Sus scrofa cysteine desulfurase (NFS1)

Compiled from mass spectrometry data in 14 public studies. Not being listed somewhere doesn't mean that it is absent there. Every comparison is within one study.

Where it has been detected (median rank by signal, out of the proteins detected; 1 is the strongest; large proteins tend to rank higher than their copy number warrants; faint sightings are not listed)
- sperm	no. 460 of 1700 (1 study)
- sperm	no. 470 of 1800 (1 study)
- anterior pituitary cells	no. 910 of 6400 (1 study)
- granulosa cells	no. 820 of 3700 (2 studies, 490 to 1100)
- ileum	no. 1400 of 3300 (1 study)
- pituitary gland	no. 2100 of 6400 (1 study)
- cerebral cortex	no. 2100 of 4600 (1 study)
- caudate nucleus	no. 2300 of 5100 (1 study)
- kidney	no. 2000 of 3300 (1 study)
- pancreatic ductal organoids	no. 3500 of 8300 (1 study)
- liver	no. 2900 of 5600 (1 study)
- longissimus dorsi muscle	no. 3300 of 5100 (1 study)
- pancreas	no. 3900 of 6500 (2 studies)

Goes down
- 6 months vs 0 months old, small-body Lijiang pigs, in longissimus dorsi muscle of small-body Lijiang pigs: quantified only in small 0 mo (n=3)